# Neurospora crassa sec53 – Phosphomannomutase

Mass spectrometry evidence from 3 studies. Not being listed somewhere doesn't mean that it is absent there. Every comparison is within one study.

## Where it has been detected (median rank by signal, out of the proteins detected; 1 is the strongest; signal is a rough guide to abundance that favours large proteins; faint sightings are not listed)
  cultured cells | no. 400 of 3200 (2 studies, 360 to 450)
  mycelium | no. 700 of 3600 (1 study)
  conidia | no. 750 of 3600 (1 study)